**alox5b.3 (Arachidonate 5-lipoxygenase b, tandem duplicate 3), Danio rerio [F1R442]**

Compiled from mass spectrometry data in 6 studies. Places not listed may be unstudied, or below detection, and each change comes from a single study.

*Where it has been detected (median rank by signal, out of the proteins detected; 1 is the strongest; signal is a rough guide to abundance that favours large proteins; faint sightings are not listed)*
embryo: #630 of 3800 (1 study)
atrium: #900 of 5300 (1 study)
heart: #460 of 1200 (1 study)
sperm: #1200 of 4700 (1 study)
heart atrium: #520 of 830 (1 study)
ventricle: #2500 of 5000 (1 study)
larval trunk: #2900 of 6800 (1 study)